# A0A287I9V4, Uncharacterized protein in Hordeum vulgare

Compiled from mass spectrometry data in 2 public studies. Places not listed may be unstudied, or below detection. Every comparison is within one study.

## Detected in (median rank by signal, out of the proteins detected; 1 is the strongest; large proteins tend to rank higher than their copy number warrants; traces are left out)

- root — #570 of 1900 (1 study)
- root tip — #830 of 3900 (1 study)
- shoot — #760 of 1800 (1 study)